## ilys-5 (Invertebrate LYSozyme), Caenorhabditis elegans [A0A0K3AYJ1]

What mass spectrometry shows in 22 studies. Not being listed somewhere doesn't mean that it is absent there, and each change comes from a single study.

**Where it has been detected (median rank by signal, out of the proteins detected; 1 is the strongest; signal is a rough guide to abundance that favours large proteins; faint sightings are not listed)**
• adult worm; #220 of 2100 (1 study)
• whole animal; #520 of 4700 (4 studies, 110 to 730)
• whole body; #460 of 3300 (6 studies, 180 to 500)
• whole organism; #640 of 4100 (6 studies, 430 to 1700)
• L4 larva; #460 of 1700 (1 study)
• intestine; #780 of 2100 (1 study)
• young adult; #1300 of 5200 (2 studies, 320 to 2300)
• gonad; #1000 of 2500 (1 study)

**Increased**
• whole L1 larvae of Caenorhabditis elegans | lin-52(n771) mutant vs wild type, both mock-treated | 1.7x (n=5)
• whole L1 larvae of Caenorhabditis elegans | lin-52(n771) mutant vs wild type, both UV-B irradiated (60 mJ/cm2, 6 h) | 1.9x (n=5)

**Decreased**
• single whole adult Caenorhabditis elegans worms | adult day 10 vs adult day 1 | 3.5x (n=10)
• single whole adult Caenorhabditis elegans worms | adult day 5 vs adult day 1 | 2x (n=11)
• single whole adult Caenorhabditis elegans worms | adult day 10 vs adult day 5 | 1.8x (n=10)
• whole L1 larvae of Caenorhabditis elegans (wild type N2) | UV-B (60 mJ/cm2, 6 h) vs mock treatment | 1.8x (n=5)
• whole L1 larvae of Caenorhabditis elegans lin-52(n771) mutants | UV-B (60 mJ/cm2, 6 h) vs mock treatment | 2x (n=5)
• whole Caenorhabditis elegans worms | ufd-3 mutant vs wild type | 1.7x (n=3)
• whole adult C. elegans worms | day 5 vs day 1 of adulthood, wild type | 3.1x (n=4)
• whole adult C. elegans worms | day 15 vs day 1 of adulthood, wild type | 7.7x (n=4)
• whole adult C. elegans worms | daf-2(e1370) vs wild type, both at day 15 of adulthood | 5.3x (n=4)
• whole adult Caenorhabditis elegans worms fed E. coli HT115 | tif-1A RNAi vs control RNAi at adult day 12 | 2.2x (n=5)
• whole adult Caenorhabditis elegans worms fed E. coli HT115 | ncl-1 RNAi vs control RNAi at adult day 2 | 3.1x (n=5)
• whole adult Caenorhabditis elegans worms fed E. coli HT115 | ncl-1 RNAi vs control RNAi at adult day 12 | 2x (n=5)
• whole adult Caenorhabditis elegans worms fed E. coli HT115 | adult day 12 vs adult day 2, both control RNAi | 1.7x (n=5)
• whole day 5 adult Caenorhabditis elegans worms | rpn-6 RNAi vs empty vector RNAi | 1.9x (n=3)
• whole 4-day-old adult Caenorhabditis elegans EG1285 unc-47p::GFP GABAergic reporter worms | 200 µg/mL silica nanoparticles vs water mock control | 2.8x (n=6)

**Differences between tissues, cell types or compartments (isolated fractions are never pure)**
• Caenorhabditis elegans | gonad vs intestine, single-worm tissue | 1.8x lower (n=6)
• Caenorhabditis elegans | gonad vs intestine, tissue pooled from five worms | 2.3x lower (n=4)